# PDR2 Probable manganese-transporting ATPase PDR2 in Arabidopsis thaliana

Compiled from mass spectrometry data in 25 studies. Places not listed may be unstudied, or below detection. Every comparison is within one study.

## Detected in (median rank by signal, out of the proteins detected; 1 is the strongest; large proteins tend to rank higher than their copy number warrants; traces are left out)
root: no. 1500 of 6600 (5 studies, 1200 to 2700)
mature pollen: no. 1700 of 3700 (1 study)
cell suspension culture: no. 2000 of 4800 (1 study)
seed: no. 2700 of 7800 (1 study)
seedling: no. 2400 of 4800 (6 studies, 1600 to 3400)
cultured cells: no. 2500 of 5100 (2 studies, 1600 to 3500)
dry seed: no. 1900 of 2800 (1 study)
whole plant: no. 4200 of 6500 (3 studies, 1600 to 5900)

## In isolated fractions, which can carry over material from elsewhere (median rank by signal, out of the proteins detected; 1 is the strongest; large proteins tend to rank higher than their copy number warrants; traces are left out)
seed, polysomes: no. 660 of 5300 (1 study)
inflorescence, nuclei-enriched extract: no. 600 of 3200 (1 study)
root, plasma membrane: no. 920 of 4800 (1 study)

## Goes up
phosphate vs phosphate-starved — Arabidopsis thaliana suspension cell cultures — 1.8× (n=4)

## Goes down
Cvi-0 vs Col-0, imbibed seeds, polysomal fraction — seeds of Arabidopsis thaliana accession Cvi-0 vs seeds of Arabidopsis thaliana accession Col-0 — 1.9× (n=3)
nitrogen starvation vs control with nitrogen — Arabidopsis thaliana Col-0 plants — 3.6× (n=4)
carbon starvation vs control with carbon, in atg5 knockout — Arabidopsis thaliana plants — 3.6× (n=4)
nitrogen starvation vs control with nitrogen, in atg7 knockout — Arabidopsis thaliana plants — 6.8× (n=4)

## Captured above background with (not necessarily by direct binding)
CASP1-TurboID vs cytosolic TurboID — streptavidin pull-downs from roots of Arabidopsis thaliana seedlings fed biotin — 14× (n=3)
CASP1-TurboID vs plasma membrane TurboID (SYP122) — streptavidin pull-downs from roots of Arabidopsis thaliana seedlings fed biotin — 19× (n=3)
AHA-labelled click enrichment vs no-AHA control — click-enriched newly synthesized proteins from Arabidopsis thaliana seedlings — 2.9× (n=4)